ataxin 2 (ATXN2) in Equus caballus

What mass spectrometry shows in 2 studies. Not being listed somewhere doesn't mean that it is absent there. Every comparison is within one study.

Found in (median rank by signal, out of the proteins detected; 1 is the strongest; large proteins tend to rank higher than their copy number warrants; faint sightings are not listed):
- left ventricle [#2000 of 4500 (1 study)]
- left atrium [#2100 of 4500 (1 study)]
- right ventricle [#2200 of 4600 (1 study)]
- right atrium [#2300 of 4800 (1 study)]
- myofibroblasts [#2100 of 3200 (1 study)]